## Arabidopsis thaliana At4g32930 (Uncharacterized protein)

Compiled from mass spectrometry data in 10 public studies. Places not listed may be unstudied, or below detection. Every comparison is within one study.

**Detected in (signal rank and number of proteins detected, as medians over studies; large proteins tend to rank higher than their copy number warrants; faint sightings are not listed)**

- whole plant | no. 2500 of 7700 (2 studies)
- seedling | no. 2400 of 5800 (3 studies, 2300 to 3100)
- seed | no. 4100 of 7800 (1 study)

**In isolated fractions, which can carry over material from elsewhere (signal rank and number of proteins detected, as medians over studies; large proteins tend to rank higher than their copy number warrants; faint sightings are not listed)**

- cell suspension culture, soluble fraction | no. 840 of 6000 (1 study)
- hypocotyl, cytosol | no. 710 of 2900 (1 study)

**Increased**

- Cvi-0 vs Col-0, imbibed seeds, monosomal fraction, in seeds of Arabidopsis thaliana accession Cvi-0 vs seeds of Arabidopsis thaliana accession Col-0: 2x (n=3)
- carbon starvation vs control with carbon, in Arabidopsis thaliana Col-0 plants: 1.6x (n=4)
- carbon starvation vs control with carbon, in atg5 knockout, in Arabidopsis thaliana plants: 1.7x (n=4)

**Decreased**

- pNHP1 line vs wild type, in leaves of 28-day-old Arabidopsis thaliana plants: 1.5x (n=3)
- pNHP2 line vs wild type, in leaves of 28-day-old Arabidopsis thaliana plants: 1.6x (n=3)